## Macaca fascicularis CD38 (ADP-ribosyl cyclase/cyclic ADP-ribose hydrolase 1) [Q5VAN0]

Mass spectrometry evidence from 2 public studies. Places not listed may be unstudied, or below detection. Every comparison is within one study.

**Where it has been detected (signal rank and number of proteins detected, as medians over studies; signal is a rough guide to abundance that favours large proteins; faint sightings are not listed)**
• spinal cord [no. 250 of 5200 (1 study)]
• cerebral cortex [no. 1000 of 5300 (1 study)]
• liver [no. 2800 of 4300 (1 study)]